MACROD1 (Mono-ADP ribosylhydrolase 1), Sus scrofa [A0A480XNH5]

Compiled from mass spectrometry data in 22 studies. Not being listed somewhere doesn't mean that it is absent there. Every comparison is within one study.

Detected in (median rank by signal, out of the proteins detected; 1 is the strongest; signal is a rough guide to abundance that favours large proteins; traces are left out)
- skeletal muscle | rank 180 of 1900 (2 studies, 170 to 180)
- left ventricle | rank 300 of 5000 (1 study)
- fermented sausage (Sus scrofa with Lactococcus lactis) | rank 200 of 1900 (1 study)
- right ventricle | rank 360 of 5000 (1 study)
- longissimus dorsi muscle | rank 360 of 5100 (1 study)
- heart left ventricle | rank 340 of 2400 (2 studies, 310 to 370)
- pancreas | rank 640 of 6500 (2 studies, 600 to 670)
- skeletal muscle | rank 260 of 780 (1 study)
- left atrium | rank 710 of 5200 (1 study)
- right atrium | rank 740 of 5200 (1 study)
- liver | rank 1100 of 3700 (2 studies, 780 to 1300)
- sperm | rank 810 of 1700 (1 study)
- sperm | rank 740 of 1300 (1 study)
- artery | rank 960 of 2100 (1 study)
- heart | rank 1200 of 2400 (1 study)
- pancreatic ductal organoids | rank 2200 of 8300 (1 study)
- kidney | rank 1600 of 3300 (1 study)
- lung | rank 1600 of 2400 (1 study)
- lung | rank 2300 of 4600 (1 study)
- granulosa cells | rank 2100 of 3700 (2 studies, 1800 to 2400)
- pituitary gland | rank 4300 of 6400 (1 study)

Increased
- longissimus dorsi muscle of large-body Lijiang pigs | 6 months vs 0 months old, large-body Lijiang pigs | 4.4× (n=3)
- longissimus dorsi muscle of small-body Lijiang pigs | 6 months vs 0 months old, small-body Lijiang pigs | 3.8× (n=3)

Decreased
- skeletal muscle (tibialis cranialis) of 3.5-month-old pigs | Duchenne muscular dystrophy model (DMD exon 52 deletion) vs wild type | 2.7× (n=3)

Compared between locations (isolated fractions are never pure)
- heart tissue biopsies of pigs | left atrium vs left ventricle | 2.8× lower (n=3)